== trmt112 Multifunctional methyltransferase subunit TRM112-like protein in Danio rerio ==

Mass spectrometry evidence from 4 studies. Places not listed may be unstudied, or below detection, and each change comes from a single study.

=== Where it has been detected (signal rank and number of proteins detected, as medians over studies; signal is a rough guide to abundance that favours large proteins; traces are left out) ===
liver — rank 1500 of 5200 (1 study)
larval trunk — rank 2400 of 5700 (1 study)
PAC2 cells — rank 3200 of 6400 (1 study)
sperm — rank 2900 of 4700 (1 study)